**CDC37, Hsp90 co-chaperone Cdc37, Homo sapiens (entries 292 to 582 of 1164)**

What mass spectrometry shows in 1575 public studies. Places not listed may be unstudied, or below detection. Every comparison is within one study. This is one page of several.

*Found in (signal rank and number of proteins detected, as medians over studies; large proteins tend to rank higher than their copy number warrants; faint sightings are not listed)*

  OPM-2 cells  #760 of 8100 (1 study)
  HFE cells  #340 of 1700 (1 study)
  sensorimotor cortex  #480 of 3200 (1 study)
  neurons  #640 of 5800 (1 study)
  Mono-Mac-6 cells  #650 of 6000 (1 study)
  KG-1 cells  #660 of 6000 (1 study)
  SW1463 cells  #780 of 8600 (1 study)
  dermal fibroblasts  #620 of 5300 (10 studies, middle half 450 to 790)
  RS4;11 cells  #650 of 5800 (1 study)
  NB1 cells  #770 of 8300 (2 studies, 650 to 900)
  internal thoracic artery endothelial cells  #470 of 3000 (1 study)
  tumor interstitial fluid  #320 of 1400 (2 studies, 280 to 350)
  LOUCY cells  #510 of 3600 (1 study)
  testicular peritubular cells  #430 of 2600 (2 studies, 400 to 460)
  MM.1S cells  #640 of 5600 (8 studies, middle half 520 to 740)
  microglia  #730 of 7200 (1 study)
  peripheral blood AML blasts  #640 of 5500 (1 study)
  U251 cells  #630 of 5400 (3 studies, 610 to 810)
  astrocytes (Homo sapiens with Severe acute respiratory syndrome coronavirus 2)  #640 of 5600 (1 study)
  colorectal cancer organoids  #580 of 4600 (4 studies, 490 to 830)
  A549-ACE2 cells  #650 of 5700 (3 studies, 410 to 820)
  monocyte-derived dendritic cells  #400 of 2100 (1 study)
  GAMG cells  #720 of 7000 (2 studies, 460 to 980)
  Huh7 cells  #700 of 6500 (14 studies, middle half 530 to 800)
  NCI-H1568 cells  #730 of 7200 (1 study)
  skin fibroblasts  #550 of 4100 (9 studies, middle half 470 to 700)
  PANC-1 and stellate cell co-culture  #410 of 2200 (1 study)
  OE33 cells  #590 of 4600 (2 studies, 230 to 950)
  RD cells (Homo sapiens with Enterovirus A71)  #440 of 2600 (1 study)
  H1688 cells  #400 of 2200 (1 study)
  HepAD38 cells  #580 of 4400 (1 study)
  HL-60 cells  #640 of 5400 (5 studies, 280 to 1300)
  melanoma  #750 of 7300 (3 studies, 340 to 1400)
  CD8+ T cell clones  #470 of 2800 (1 study)
  SQ20B cells  #500 of 3200 (1 study)
  cardiac fibroblasts  #500 of 3200 (2 studies, 460 to 540)
  epidermis of skin equivalent  #530 of 3700 (1 study)
  WM-266-4 cells  #440 of 2500 (1 study)
  LNCaP AI cells  #730 of 6700 (1 study)
  fibroblasts (Homo sapiens with human cytomegalovirus)  #720 of 6600 (1 study)
  KM12 cells  #660 of 5500 (2 studies, 440 to 880)
  BE(2)-C cells  #660 of 5400 (2 studies, 640 to 670)
  SD-1 cells  #670 of 5700 (1 study)
  astrocytes  #560 of 4000 (3 studies, 480 to 740)
  synovial fibroblasts  #570 of 4100 (2 studies, 300 to 840)
  acute myeloid leukemia cells  #580 of 4300 (1 study)
  endometrium  #560 of 4000 (1 study)
  LNCaP-abl cells  #390 of 1900 (1 study)
  DKFZ-BT40 cells  #670 of 5600 (1 study)
  Ewing sarcoma cells  #770 of 7300 (1 study)
  aortic smooth muscle cells  #650 of 5300 (1 study)
  ovarian clear cell carcinoma cells  #710 of 6100 (1 study)
  U-87 MG cells  #650 of 5200 (4 studies, 360 to 1000)
  oral squamous cell carcinoma  #610 of 4600 (1 study)
  gastric cancer cell lines  #790 of 7500 (1 study)
  intrahepatic cholangiocarcinoma cell lines  #470 of 2700 (1 study)
  HMC3 cells  #820 of 8100 (2 studies, 800 to 840)
  HT-29 cells  #770 of 7100 (6 studies, 440 to 1300)
  myoblasts (Homo sapiens with Zika virus)  #520 of 3300 (1 study)
  middle temporal gyrus  #520 of 3200 (1 study)
  metastatic pancreatic ductal adenocarcinoma tumor  #760 of 7000 (1 study)
  bronchial epithelial cells (Homo sapiens with Severe acute respiratory syndrome coronavirus 2)  #670 of 5400 (1 study)
  HFF-1 cells  #630 of 4700 (4 studies, 580 to 830)
  NCI-H1650 cells  #530 of 3300 (1 study)
  SK-N-BE(2)-C cells  #630 of 4700 (1 study)
  MM6 cells  #710 of 5900 (1 study)
  bone marrow reticulocytes  #380 of 1700 (1 study)
  451Lu cells  #580 of 4000 (1 study)
  urinary bladder  #510 of 3100 (2 studies, 510 to 520)
  HK-2 cells  #630 of 4600 (2 studies, 480 to 780)
  urothelial cells  #800 of 7500 (1 study)
  HCC827 cells  #620 of 4500 (2 studies, 480 to 760)
  RPE1 cells  #510 of 3000 (5 studies, 360 to 1000)
  LS174T cells  #640 of 4700 (2 studies)
  UPMM3 cells  #530 of 3200 (1 study)
  BT-20 cells  #730 of 6000 (2 studies, 700 to 760)
  entorhinal cortex  #650 of 4800 (1 study)
  low-density neutrophils  #540 of 3200 (1 study)
  patient-derived tumoroids  #770 of 6600 (1 study)
  premotor cortex  #570 of 3700 (1 study)
  HPB-ALL cells  #540 of 3200 (1 study)
  skin organoid epidermis  #800 of 7100 (1 study)
  HSB-2 cells  #550 of 3300 (1 study)
  ACHN cells  #560 of 3400 (1 study)
  ovarian tumor  #810 of 7300 (3 studies, 570 to 1000)
  LN-18 cells  #450 of 2300 (1 study)
  LP-1 cells  #860 of 8100 (1 study)
  OCI cells  #510 of 2900 (1 study)
  HFFF2 cells (Homo sapiens with Human betaherpesvirus 5)  #790 of 6800 (1 study)
  ME-1 cells  #730 of 5800 (1 study)
  H226 cells  #540 of 3100 (1 study)
  143B cells  #640 of 4500 (1 study)
  CD34+ bone marrow cells  #610 of 4100 (1 study)
  urothelial cells (Homo sapiens with BK polyomavirus)  #830 of 7500 (1 study)
  HFFF-TERT fibroblasts (Homo sapiens with Human betaherpesvirus 5)  #800 of 7000 (2 studies, 740 to 860)
  blastocyst  #730 of 5800 (1 study)
  lymphoblastoid cells  #580 of 3600 (2 studies, 480 to 670)
  OVCAR-3 cells  #830 of 7300 (3 studies, 530 to 1400)
  olfactory neuroepithelial cells  #520 of 2900 (1 study)
  RD cells  #850 of 7700 (2 studies, 710 to 990)
  retinal pigment epithelium  #820 of 7100 (1 study)
  bone marrow  #600 of 3800 (2 studies, 550 to 650)
  vertebra  #730 of 5700 (1 study)
  SUIT-2 cells  #460 of 2300 (2 studies, 410 to 520)
  CCRF-CEM cells  #580 of 3600 (1 study)
  MOLT-16 cells  #560 of 3400 (1 study)
  LUHMES cells  #660 of 4700 (2 studies, 600 to 730)
  A2780 cells  #760 of 6100 (4 studies, 460 to 1000)
  T-ALL cells  #670 of 4800 (2 studies, 340 to 1000)
  cardiac organoids  #700 of 5200 (2 studies, 28 to 1400)
  AsPC-1 cells  #610 of 4000 (3 studies, 530 to 790)
  astrocytes (Homo sapiens with Human immunodeficiency virus 1 with Severe acute respiratory syndrome coronavirus 2)  #730 of 5600 (1 study)
  iPSC-derived neuronal cells  #850 of 7600 (1 study)
  SKM-1 cells  #760 of 6000 (1 study)
  monocyte-derived macrophages  #610 of 3900 (10 studies, middle half 390 to 800)
  renal proximal tubular epithelial cells  #850 of 7500 (1 study)
  Hep3B2.1-7 cells  #790 of 6600 (1 study)
  Huh7 cells (Homo sapiens with Severe acute respiratory syndrome coronavirus 2)  #750 of 5900 (2 studies, 360 to 1100)
  bone marrow mesenchymal progenitor cells  #580 of 3500 (1 study)
  midbrain organoids  #650 of 4400 (2 studies, 560 to 740)
  UPMM2 cells  #540 of 3000 (1 study)
  TT cells  #890 of 8100 (1 study)
  neural stem cell spheroids  #510 of 2600 (1 study)
  renal proximal tubular epithelial cells (Homo sapiens with BK polyomavirus)  #860 of 7500 (1 study)
  articular chondrocytes  #840 of 7200 (1 study)
  OSU-CLL cells  #290 of 840 (1 study)
  HPNE cells  #700 of 4900 (1 study)
  ML-2 cells  #760 of 5800 (1 study)
  ALL-SIL cells  #570 of 3300 (1 study)
  reticulocytes  #340 of 1200 (1 study)
  bone marrow mesenchymal stromal cells  #690 of 4800 (2 studies, 690 to 700)
  bronchial epithelial cells (Homo sapiens with Severe acute respiratory syndrome-related coronavirus)  #740 of 5400 (1 study)
  22Rv1 cells  #710 of 5100 (9 studies, middle half 530 to 1000)
  PEER cells  #580 of 3400 (1 study)
  NT2-D1 cells  #700 of 4800 (1 study)
  gingival fibroblasts (Homo sapiens with Human alphaherpesvirus 1)  #720 of 5200 (1 study)
  PLB-985 cells  #780 of 5900 (1 study)
  bone marrow stromal cells  #540 of 2800 (2 studies, 340 to 730)
  esophagus  #590 of 3400 (5 studies, 570 to 940)
  HPDE cells  #510 of 2500 (1 study)
  Caco-2 cells (Homo sapiens with Severe acute respiratory syndrome coronavirus 2)  #720 of 5100 (4 studies, 390 to 1100)
  CD8+ T cells  #490 of 2400 (4 studies, 140 to 570)
  pancreatic cancer cells  #800 of 6300 (3 studies, 690 to 1100)
  A549 cells (Homo sapiens with Influenza A virus)  #850 of 7100 (4 studies, 610 to 1200)
  blood platelets  #520 of 2600 (4 studies, 210 to 700)
  NCI-H23 cells  #750 of 5400 (2 studies, 420 to 1100)
  NLF cells  #610 of 3600 (1 study)
  SW620 cells  #830 of 6500 (5 studies, 330 to 1000)
  SK-OV-3 cells  #640 of 3900 (5 studies, 380 to 840)
  hippocampus  #660 of 4100 (4 studies, 540 to 900)
  Ewing sarcoma xenograft tumors (Homo sapiens with Mus musculus)  #780 of 5600 (1 study)
  cerebral cortex  #770 of 5500 (5 studies, 570 to 1400)
  HPAF-II cells  #540 of 2700 (3 studies, 530 to 930)
  KARPAS-45 cells  #610 of 3400 (1 study)
  JSQ-3 cells  #600 of 3300 (1 study)
  LM2 cells  #900 of 7400 (1 study)
  neutrophils  #570 of 2900 (5 studies, 110 to 1200)
  lung tumor  #730 of 4700 (5 studies, 190 to 1300)
  U2OS cells  #750 of 5000 (19 studies, middle half 620 to 900)
  urothelial tumor cells  #650 of 3700 (1 study)
  T24 cells  #700 of 4400 (4 studies, 98 to 890)
  induced neurons  #820 of 5900 (5 studies, 530 to 1200)
  A549 cells (Homo sapiens with Simian adenovirus Y25 with Severe acute respiratory syndrome coronavirus 2)  #850 of 6400 (1 study)
  urothelial tumoroids  #660 of 3800 (1 study)
  glioma stem cells  #900 of 7000 (3 studies, 640 to 1100)
  LNCaP cells  #760 of 5000 (8 studies, middle half 590 to 890)
  SUIT-2.028 cells  #450 of 1700 (1 study)
  JHOC-5 cells  #900 of 6900 (2 studies, 670 to 1100)
  kidney tubules  #760 of 5000 (1 study)
  CaOV3 cells  #770 of 5000 (1 study)
  iPSC-derived microglia  #750 of 4800 (4 studies, 270 to 1100)
  P12-ICHIKAWA cells  #630 of 3300 (1 study)
  cortical organoids  #760 of 4800 (5 studies, 700 to 1100)
  JJN-3 cells  #1000 of 8400 (1 study)
  low-grade serous ovarian cancer cells  #630 of 3400 (1 study)
  PEO1 cells  #870 of 6300 (1 study)
  iPSC-derived macrophages  #740 of 4500 (4 studies, 390 to 980)
  dental pulp stem cells  #720 of 4400 (1 study)
  Flp-In T-REx 293 cells  #1000 of 8300 (1 study)
  activated CD4+ T cells  #640 of 3400 (1 study)
  SK-HEP-1 cells  #660 of 3600 (1 study)
  Burkitt lymphoma tumor  #770 of 4900 (1 study)
  C-28/I2 cells  #680 of 3800 (1 study)
  HBEC3-KT cells  #750 of 4600 (1 study)
  neural progenitor cells  #700 of 4000 (6 studies, 450 to 1300)
  Huh1 cells  #850 of 5900 (2 studies, 520 to 1200)
  NIH:OVCAR-3 cells  #780 of 4900 (1 study)
  neuroblastoma cells  #440 of 1600 (3 studies, 240 to 790)
  thoracic aorta  #920 of 6800 (1 study)
  SNU-423 cells  #900 of 6600 (1 study)
  KBM-7 cells  #970 of 7500 (1 study)
  IGROV1 cells  #800 of 5200 (1 study)
  temporal cortex  #770 of 4800 (2 studies, 740 to 810)
  H1792 cells  #600 of 2900 (1 study)
  SNU-387 cells  #890 of 6300 (2 studies, 510 to 1300)
  OMM2.3 cells  #640 of 3300 (1 study)
  colon goblet cells  #920 of 6800 (1 study)
  MKN cells  #530 of 2200 (1 study)
  melanoma tumor  #590 of 2700 (1 study)
  SK-N-BE(2) cells  #910 of 6600 (2 studies, 910 to 920)
  myoblasts  #580 of 2700 (2 studies, 580 to 590)
  UPMD2 cells  #640 of 3200 (1 study)
  iPSC-derived endothelial cells  #930 of 6700 (1 study)
  MAST109 cells  #1100 of 8700 (1 study)
  HD-MB03 cells  #750 of 4300 (2 studies, 680 to 810)
  B cells  #610 of 2900 (3 studies, 490 to 930)
  LM3 cells  #830 of 5300 (1 study)
  olfactory mucosa  #660 of 3300 (1 study)
  skin-derived mast cells  #730 of 4100 (1 study)
  iPS cells  #660 of 3400 (5 studies, 640 to 1000)
  RPTEC/TERT1 cells  #660 of 3300 (2 studies, 560 to 760)
  bronchial epithelial cells  #700 of 3700 (3 studies, 270 to 740)
  liver metastasis  #970 of 7000 (1 study)
  transplanted colon organoids  #790 of 4700 (1 study)
  GSC456 glioblastoma stem cells  #960 of 7000 (1 study)
  A549 cells (Homo sapiens with Severe acute respiratory syndrome coronavirus 2)  #740 of 4100 (4 studies, 510 to 940)
  prefrontal cortex  #470 of 1600 (3 studies, 400 to 540)
  SGBS preadipocytes  #590 of 2600 (1 study)
  Huh7 cells (Homo sapiens with Zika virus)  #500 of 1800 (1 study)
  ES-2 cells  #810 of 4800 (1 study)
  medulloblastoma  #1000 of 7700 (2 studies, 880 to 1200)
  OE19 cells  #670 of 3200 (1 study)
  hCMEC/D3 cells  #870 of 5500 (2 studies, 320 to 1400)
  endometrial stromal cells  #420 of 1300 (1 study)
  Mast97 cells  #1100 of 8700 (1 study)
  keratinocytes  #750 of 4100 (6 studies, 280 to 920)
  naive B cells  #680 of 3300 (2 studies, 670 to 690)
  bronchoalveolar lavage fluid  #500 of 1800 (5 studies, 430 to 1400)
  skeletal muscle myotubes  #690 of 3400 (2 studies, 480 to 900)
  breast tumor  #710 of 3700 (8 studies, middle half 570 to 940)
  colorectal adenoma  #850 of 5200 (2 studies, 540 to 1200)
  right atrium  #860 of 5200 (2 studies, 610 to 1100)
  DKFZ-BT66 cells  #900 of 5700 (1 study)
  LN-229 cells  #640 of 2900 (1 study)
  T47D cells  #780 of 4300 (8 studies, middle half 430 to 900)
  adipose-derived stem cells  #660 of 3100 (1 study)
  A549-ACE2 cells (Homo sapiens with Severe acute respiratory syndrome-related coronavirus)  #900 of 5700 (1 study)
  blood  #560 of 2200 (2 studies, 470 to 650)
  amygdala  #500 of 1700 (1 study)
  glioblastoma stem cells  #700 of 3400 (1 study)
  induced regulatory T cells  #710 of 3500 (1 study)
  ChiPS4 cells  #740 of 3900 (1 study)
  SW48 cells  #700 of 3400 (1 study)
  stem cell-derived cardiomyocyte aggregates  #760 of 4000 (1 study)
  Huh7 cells (Homo sapiens with Poliovirus)  #510 of 1800 (1 study)
  colon  #790 of 4300 (9 studies, middle half 610 to 1100)
  honeycomb cyst airway  #720 of 3500 (1 study)
  colon submucosa/wall  #660 of 3000 (1 study)
  teratoma  #710 of 3400 (1 study)
  colorectal tumor  #770 of 4000 (5 studies, 590 to 1300)
  glomeruli  #760 of 3800 (2 studies, 740 to 770)
  glioblastoma  #740 of 3600 (7 studies, 280 to 1500)
  TIG-3 cells  #1000 of 6700 (1 study)
  NBL-S cells  #770 of 3900 (1 study)
  HSC-6 cells  #700 of 3200 (1 study)
  SK-BR-3 cells  #920 of 5600 (3 studies, 770 to 2500)
  PL45 cells  #610 of 2500 (1 study)
  dentate gyrus  #860 of 4900 (1 study)
  cartilage chondrocytes  #690 of 3100 (1 study)
  ascending colon  #590 of 2300 (1 study)
  MEL202 R625G-DEG cells  #1100 of 7900 (1 study)
  Caki-1 cells  #580 of 2200 (3 studies, 360 to 650)
  LS1034 cells  #1100 of 7900 (1 study)
  SK-N-BE(2) cells (Homo sapiens with Human alphaherpesvirus 3)  #930 of 5600 (1 study)
  bone marrow leukemic blasts  #590 of 2200 (1 study)
  HFF-1 cells (Homo sapiens with Monkeypox virus)  #700 of 3000 (1 study)
  pleura  #950 of 5500 (1 study)
  frontal cortex  #750 of 3500 (6 studies, 350 to 1300)
  memory T cells  #950 of 5500 (1 study)
  MDA-MB-415 cells  #810 of 4000 (1 study)
  HaCaT cells  #640 of 2500 (9 studies, middle half 400 to 740)
  brain organoids (Homo sapiens with Oropouche virus)  #920 of 5200 (1 study)
  myotubes  #640 of 2500 (3 studies, 560 to 1000)
  bone marrow stromal stem cells  #780 of 3700 (1 study)
  choroid plexus organoids  #1000 of 6300 (1 study)
  cerebral organoids  #940 of 5400 (9 studies, middle half 700 to 1100)
  Hs 766T cells  #630 of 2400 (2 studies, 500 to 760)
  cerebellum  #790 of 3700 (5 studies, 490 to 1600)
  MCF10A cells  #760 of 3400 (11 studies, middle half 720 to 850)
  bone marrow plasma cells  #910 of 4900 (2 studies, 700 to 1100)
  thymus  #720 of 3100 (1 study)
  SCC-25 cells  #740 of 3300 (1 study)
  KGN cells  #830 of 4100 (3 studies, 740 to 900)
  liver spheroids  #1000 of 5900 (1 study)
  platelets  #730 of 3100 (7 studies, 370 to 990)
  2102Ep cells  #740 of 3200 (1 study)
  MCF7-TR cells  #470 of 1300 (1 study)
  differentiated neural progenitor cells  #1000 of 5900 (1 study)
  uterine fluid  #650 of 2400 (1 study)
  KCNR cells  #1200 of 8700 (1 study)
  iPSC-derived neural cells  #1200 of 8300 (1 study)